**Vitis vinifera VIT_06s0004g05230 – NAD(P)-binding domain-containing protein [F6GUY5]**

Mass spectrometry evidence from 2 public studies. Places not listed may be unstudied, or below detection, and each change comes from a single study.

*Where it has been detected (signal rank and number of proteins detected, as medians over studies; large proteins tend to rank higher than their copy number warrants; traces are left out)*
leaf; rank 81 of 2900 (1 study)
leaf (Vitis vinifera with Grapevine red blotch virus); rank 85 of 3000 (1 study)
young leaf (Vitis vinifera with Grapevine red blotch virus); rank 78 of 2400 (1 study)
young leaf; rank 90 of 2400 (1 study)
leaf petiole; rank 190 of 3900 (1 study)
leaf petiole (Vitis vinifera with Grapevine red blotch virus); rank 240 of 4000 (1 study)
berry mesocarp; rank 760 of 1400 (1 study)

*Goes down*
veraison vs pre-veraison, in berry mesocarp of Niagara Rosada grapevine: 1.8x (n=3)
post-veraison vs pre-veraison, in berry mesocarp of Niagara Rosada grapevine: 3.5x (n=3)
post-veraison vs veraison, in berry mesocarp of Niagara Rosada grapevine: 1.9x (n=3)